**ZNF806, Zinc finger protein 806, Homo sapiens**

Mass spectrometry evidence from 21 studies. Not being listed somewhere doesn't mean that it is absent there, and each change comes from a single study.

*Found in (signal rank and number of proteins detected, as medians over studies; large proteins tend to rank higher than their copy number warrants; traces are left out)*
- SEM cells | rank 990 of 8100 (1 study)
- melanoma cells | rank 2000 of 7400 (1 study)
- UM-UC-3 cells | rank 2500 of 5200 (1 study)
- A673 cells | rank 2900 of 6300 (1 study)
- SW620 cells | rank 3100 of 7200 (1 study)
- prostate cancer organoids | rank 3500 of 7100 (1 study)
- low-grade serous ovarian carcinoma cell lines | rank 3400 of 5500 (1 study)
- iPSC-derived endothelial cells | rank 3900 of 6700 (1 study)
- metastatic pancreatic ductal adenocarcinoma tumor | rank 4100 of 7000 (1 study)
- SH-SY5Y cells | rank 4700 of 8700 (1 study)
- Mast97 cells | rank 4700 of 8700 (1 study)
- induced pluripotent stem cells | rank 4500 of 7300 (1 study)
- LM2 cells | rank 4600 of 7400 (1 study)
- MAST109 cells | rank 5100 of 8700 (1 study)
- iPSC-derived astrocytes (Homo sapiens with JC polyomavirus) | rank 4800 of 7600 (1 study)
- KCNR cells | rank 5400 of 8700 (1 study)
- MCF7 and T47D cells | rank 5100 of 7400 (1 study)
- endothelial colony forming cells | rank 5800 of 8300 (1 study)

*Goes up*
- FACS-sorted erythroid cells from in vitro differentiation of human CD34+ hematopoietic stem and progenitor cells; polychromatophilic stage vs late basophilic stage: 1.5x (n=4)
- human MCF10A cells; TGF-β1 (10 days) vs untreated: 1.3x (n=2)
- human MDA-MB-231 breast cancer cells; FT709 (10 µM, 24 h) vs DMSO: 2x (n=4)
- primary human myotubes differentiated in culture from skeletal muscle myoblasts in serum-free medium; IGF1 supplementation vs none, day 10 of differentiation: quantified only in +IGF1 day 10 (n=4)

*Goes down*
- CD34-positive hematopoietic stem cells from mobilized peripheral blood of healthy donors, expanded in vitro; 14 days on 2D polystyrene vs day 0: 1.8x (n=4)
- CD34-positive hematopoietic stem cells from mobilized peripheral blood of healthy donors, expanded in vitro; 14 days on 3D PDMS scaffolds vs day 0: 2.2x (n=4)
- human Jurkat T cells; activation for 18 h vs unstimulated: 1.6x (n=3)
- human MDA-MB-468 breast cancer cells; CD44 siRNA knockdown vs control: 1.4x (n=3)
- human SEM B-cell acute lymphoblastic leukemia cells carrying an auxin-inducible degron on CTCF; CTCF degradation by IAA (24 h) vs untreated: 1.4x (n=3)
- human SEM B-cell acute lymphoblastic leukemia cells carrying an auxin-inducible degron on CTCF; CTCF degradation by IAA (48 h) vs untreated: 1.4x (n=3)